Title: degU Transcriptional regulatory protein DegU in Bacillus subtilis

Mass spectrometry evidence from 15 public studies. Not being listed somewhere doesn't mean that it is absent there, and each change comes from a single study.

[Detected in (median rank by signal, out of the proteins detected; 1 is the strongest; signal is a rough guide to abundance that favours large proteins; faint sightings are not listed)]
- pellicle biofilm; #210 of 2500 (1 study)
- cultured cells; #250 of 1600 (9 studies, middle half 200 to 320)
- spores; #540 of 1500 (2 studies, 420 to 660)
- spores and germinating cells; #670 of 1500 (1 study)

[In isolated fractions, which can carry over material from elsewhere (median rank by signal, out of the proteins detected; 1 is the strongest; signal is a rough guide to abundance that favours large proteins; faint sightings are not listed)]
- cultured cells, cytosol; #270 of 930 (2 studies, 230 to 310)

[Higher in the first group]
- Bacillus subtilis PY79 wild-type cells; 3% ethanol (60 min) vs untreated: 1.7-fold (n=3)
- Bacillus subtilis 168 cells grown in LB; transition phase vs late exponential phase, ymcA deletion: 1.7-fold (n=4)
- Bacillus subtilis 168 cells grown in LB; transition phase vs late exponential phase, (p)ppGpp0 mutant: 1.5-fold (n=4)
- pellicle biofilm of Bacillus subtilis NCIB 3610; 20 h vs 8 h of biofilm growth: 2-fold (n=3)
- pellicle biofilm of Bacillus subtilis NCIB 3610; 32 h vs 8 h of biofilm growth: 2.3-fold (n=3)